Danio rerio uba1 Ubiquitin-like modifier-activating enzyme 1

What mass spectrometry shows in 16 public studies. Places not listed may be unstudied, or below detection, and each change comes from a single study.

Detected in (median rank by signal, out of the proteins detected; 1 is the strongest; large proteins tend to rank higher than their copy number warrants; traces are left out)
- sperm  no. 36 of 4700 (1 study)
- PAC2 cells  no. 120 of 6400 (1 study)
- testis  no. 69 of 1100 (1 study)
- eye  no. 150 of 2700 (1 study)
- ventricle  no. 240 of 5000 (1 study)
- atrium  no. 260 of 5300 (1 study)
- gastrointestinal tract  no. 250 of 1700 (1 study)
- embryo  no. 280 of 1000 (2 studies, 140 to 420)
- liver  no. 650 of 5200 (1 study)
- larval trunk  no. 740 of 5700 (1 study)
- telencephalon  no. 280 of 700 (1 study)
- heart  no. 360 of 1200 (1 study)
- larva  no. 380 of 1300 (1 study)
- tectum and habenula  no. 290 of 720 (1 study)
- endothelial cells  no. 490 of 2000 (1 study)
- heart atrium  no. 380 of 830 (1 study)

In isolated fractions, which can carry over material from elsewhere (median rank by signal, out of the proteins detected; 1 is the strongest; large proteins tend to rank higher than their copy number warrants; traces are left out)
- lens, cortex  no. 300 of 1600 (1 study)
- lens, nucleus  no. 420 of 1500 (1 study)